## Polr2j (DNA-directed RNA polymerase II subunit RPB11) in Mus musculus [O08740]

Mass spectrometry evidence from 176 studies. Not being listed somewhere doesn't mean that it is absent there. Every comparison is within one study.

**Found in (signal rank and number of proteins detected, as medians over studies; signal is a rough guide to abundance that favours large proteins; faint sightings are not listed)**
Hepa 1-6 cells; #1400 of 6100 (2 studies, 1300 to 1600)
astrocytes; #1500 of 6200 (1 study)
pluripotent stem cells; #1600 of 7000 (1 study)
small cell lung cancer cells; #1500 of 5700 (1 study)
hepatoma cells; #2100 of 8600 (1 study)
pancreatic cancer cells; #1900 of 7100 (1 study)
spinal cord stem cell cultures; #2000 of 7700 (1 study)
Th2 cells; #2100 of 7200 (1 study)
splenic red pulp macrophages; #2000 of 6400 (1 study)
embryo head; #2200 of 7400 (1 study)
hepatocytes; #1900 of 5300 (2 studies, 1100 to 2700)
CD4+ T cells; #2200 of 6600 (6 studies, 1300 to 5300)
ovary; #2400 of 7900 (1 study)
small intestine; #2100 of 6000 (2 studies, 1300 to 3000)
microglia; #2300 of 6700 (4 studies, 960 to 3700)
hematopoietic progenitor cells; #2300 of 6600 (1 study)
B cells; #2500 of 7500 (1 study)
pancreatic cancer organoids; #2100 of 5100 (1 study)
peritoneal macrophages; #2400 of 6800 (1 study)
kidney medullary cells; #1900 of 4200 (1 study)
embryonic cerebral cortex; #2400 of 6200 (2 studies, 1900 to 2800)
MutuDC cells; #2500 of 6400 (1 study)
Ba/F3 cells; #2300 of 4900 (3 studies, 2000 to 2800)
retinal progenitor cells; #2200 of 4700 (1 study)
neuroblastoma tumor; #3000 of 8200 (2 studies, 2200 to 3700)
Pfa1 cells; #2100 of 4100 (1 study)
pancreatic epithelial cells; #2500 of 5400 (1 study)
embryonic stem cells; #2400 of 4900 (19 studies, middle half 1800 to 2700)
Hoxb8 progenitor cells; #2400 of 4800 (1 study)
inhibitory forebrain neurons; #2200 of 3800 (1 study)
mast cells; #2900 of 6600 (1 study)
Pfa1 embryonic fibroblasts; #1900 of 2800 (1 study)
LM3 cells; #2900 of 5800 (1 study)
lymph node T cells; #3200 of 7000 (1 study)
gastruloids; #2700 of 5000 (1 study)
lung adenocarcinoma cells; #2800 of 5500 (1 study)
embryonic fibroblasts; #3100 of 6700 (8 studies, middle half 2600 to 3300)
mammary xenograft tumor (Homo sapiens with Mus musculus); #3400 of 8100 (1 study)
naive CD4+ T cells; #2100 of 3100 (1 study)
fibroblasts; #3100 of 6400 (2 studies, 2500 to 3700)
blood progenitor cells; #3500 of 8300 (1 study)
cortical cultures (Mus musculus with Human alphaherpesvirus 1); #2500 of 4100 (1 study)
AML cells; #3000 of 5600 (1 study)
neural stem cells; #2500 of 4000 (3 studies, 1700 to 3600)
bone marrow pro/pre-B cells; #2600 of 4200 (1 study)
MIN6 cells; #3600 of 8300 (1 study)
cortex; #3300 of 6700 (1 study)
T cells; #3300 of 6800 (2 studies, 3200 to 3400)
spleen; #3700 of 8400 (4 studies, 2300 to 5500)
colon epithelium (Mus musculus with Citrobacter rodentium); #3200 of 6300 (1 study)
colon epithelial cells; #3100 of 5800 (2 studies, 2800 to 3400)
intestine; #3600 of 7800 (2 studies, 2500 to 4700)
spermatogonia; #3500 of 7300 (1 study)
mIMCD-3 cells; #3000 of 5100 (2 studies, 2300 to 3700)
neocortex; #3100 of 5100 (1 study)
cortical cultures; #2800 of 4200 (1 study)
bEnd.3 cells; #3200 of 5600 (1 study)
full-grown oocytes; #2800 of 4200 (1 study)
B16-F10 cells; #3800 of 7400 (1 study)
preosteoclasts; #3300 of 5600 (1 study)
round spermatids; #3700 of 7000 (1 study)
head; #3300 of 5800 (1 study)
preMegE bone marrow progenitors; #2800 of 4200 (1 study)
spermatocytes; #3700 of 7000 (1 study)
cortical neurons; #3400 of 6000 (3 studies, 3100 to 4600)
pelvis; #3500 of 6100 (1 study)
Hoxb8-derived macrophages; #3000 of 4300 (1 study)
jejunum; #4000 of 7600 (2 studies, 3700 to 4300)
CD8+ T cells; #3800 of 6800 (9 studies, middle half 3300 to 4200)
peritoneal exudate cells; #3200 of 4700 (1 study)
embryo; #3500 of 5700 (1 study)
preCFU-E bone marrow progenitors; #3100 of 4400 (1 study)
pancreatic islets; #3600 of 5900 (3 studies, 3200 to 5000)
bone marrow-derived macrophages; #3900 of 7200 (2 studies, 3400 to 4500)
lung; #4400 of 8800 (2 studies, 3700 to 5200)
somites; #4100 of 7500 (1 study)
anterior presomitic mesoderm; #4100 of 7500 (1 study)
calvarial osteoblasts; #3300 of 4800 (1 study)
B16 cells; #3600 of 5600 (1 study)
femur; #3800 of 6200 (1 study)
LLC cells; #3600 of 5500 (1 study)
colon; #4600 of 8800 (3 studies, 3700 to 7000)
cytotoxic T cells; #3900 of 6300 (2 studies, 3800 to 4000)
retina; #4300 of 7700 (1 study)
forearm bone; #3900 of 6400 (1 study)
primary myoblasts; #3500 of 5000 (2 studies, 2900 to 4100)
BV-2 cells; #3900 of 6200 (3 studies, 3300 to 4400)
skeletal muscle; #4300 of 7500 (2 studies, 3200 to 5500)
epididymal white adipose tissue; #3700 of 5500 (2 studies, 3100 to 4300)
thymus; #4500 of 7900 (2 studies, 4100 to 4900)
liver; #4700 of 7800 (6 studies, 1200 to 5500)
posterior presomitic mesoderm; #4500 of 7400 (1 study)
gonadal white adipocytes; #4600 of 7600 (1 study)
lung fibroblasts; #4500 of 7100 (1 study)
Th17 cells; #4200 of 6000 (1 study)
liver sinusoidal endothelial cells; #4400 of 6500 (1 study)
kidney; #4800 of 7700 (4 studies, 3800 to 5200)
brain; #5300 of 9400 (3 studies, 4000 to 6900)
cardiac outflow tract; #4400 of 6200 (1 study)
NIH-3T3 cells; #4600 of 6800 (2 studies, 4500 to 4600)
IMG microglial cells; #5100 of 8300 (1 study)
testis; #5200 of 8600 (3 studies, 3900 to 6500)
pancreas; #5100 of 7900 (1 study)
glomeruli; #5800 of 9700 (1 study)

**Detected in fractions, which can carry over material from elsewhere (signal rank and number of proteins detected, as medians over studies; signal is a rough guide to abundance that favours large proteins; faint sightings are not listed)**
liver, pericentric heterochromatin; #480 of 2100 (1 study)
brain, nucleus; #600 of 3100 (1 study)
liver, nucleus; #590 of 2800 (1 study)
brain, pericentric heterochromatin; #600 of 2800 (1 study)
brain microvessels, microvascular fragments; #1300 of 9100 (1 study)
embryonic stem cells, nucleus; #1700 of 6700 (1 study)
kidney, nuclear extract; #2100 of 7200 (1 study)

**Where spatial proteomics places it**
nucleus, non-chromatin; E14TG2a cells

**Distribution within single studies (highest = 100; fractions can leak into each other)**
microglia 100, BV-2 cells 44, cultured microglia 3
fractions of neural stem cells: cytosol 100, nucleus 68, whole 48

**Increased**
B cells purified from lymph nodes of adult C57BL/6 mice | anti-IgM + IL-4 (40 h) vs naive | 1.9× (n=3)
mouse embryonic fibroblasts and early iPSC colonies during reprogramming with Yamanaka factors | CYLD-deficient vs wild-type, day 4 of reprogramming | 1.7× (n=3)
mouse E14Tg2a embryonic stem cells | serum/LIF steady state vs 2iL ground state | 2.4× (n=3)
mouse E14Tg2a embryonic stem cells | epiblast-like stem cells (72 h) vs 2iL ground state | 2.1× (n=3)
mouse E14Tg2a embryonic stem cells | 2iL to serum/LIF for 1 day vs 2iL | 2.5× (n=3)
forepaws of mice | RDEB vs wild type, 3-4 weeks old | quantified only in RDEB 4 wk (n=3)
inguinal white adipose tissue of adult male C57BL/6J mice | high-fat diet-induced obesity vs chow-fed control | 1.9× (n=5)
right ventricle of mice | Pkp2 conditional knockout vs control | 1.4× (n=5)

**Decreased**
brain of C57BL/6J mice | 4 weeks vs 1 week of age | 2.4× (n=9)
CD8+ T cells from wild-type mice | CD3/CD28 stimulation for 48 h vs not stimulated, Foxk1 knockout | 1.8× (n=4)
immortalized mouse embryonic fibroblasts | Clpp knockout vs control, both with non-targeting siRNA | quantified only in control (n=3)
immortalized mouse embryonic fibroblasts | Lonp1 siRNA knockdown (48 h) vs non-targeting siRNA | quantified only in control (n=3)
immortalized mouse embryonic fibroblasts | Clpp knockout plus Lonp1 knockdown vs control | quantified only in control (n=3)
neutrophils differentiated from mouse Hoxb8 cells for 4 days vs mouse Hoxb8 cell-derived progenitors, before differentiation | day 4 neutrophils vs day 0 progenitors, control cells | 1.7× (n=3)
livers of adult female mice after 24 h fasting | hepatocyte Tsc1 knockout with RagA GTP vs wild type | 1.4× (n=4)
oocyte-like cells (mini-oocytes) induced in culture from mouse embryonic stem cells vs fully grown oocytes collected from ovaries of mice | 4F mini-oocytes (day 21) vs in vivo fully grown oocytes | 4× (n=3)
primary myoblasts isolated from mouse gastrocnemius muscle and expanded in culture | ERK inhibitor (24 h) vs DMSO | 2.5× (n=3)
sorted male germ cells from mouse testis | round spermatids vs late diplotene spermatocytes | 1.7× (n=3)

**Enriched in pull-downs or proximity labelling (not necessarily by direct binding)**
immunoprecipitates from mouse DPY30-mAID embryonic stem cells | anti-RNAPII pull-down vs IgG control, DMSO-treated cells | 92× (n=3)
immunoprecipitates from mouse DPY30-mAID embryonic stem cells | anti-RNAPII pull-down vs IgG control, auxin-treated cells (8 h) | 64× (n=3)
anti-pSer2-RNAPII immunoprecipitates from mouse embryonic fibroblasts vs anti-IgG control immunoprecipitates from mouse embryonic fibroblasts | pSer2-RNAPII pull-down vs IgG control | quantified only in pSer2-RNAPII IP (n=3)

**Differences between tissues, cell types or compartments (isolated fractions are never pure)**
Mus musculus nuclear extract | kidney vs liver, ZT4 | 1.8× higher (n=3)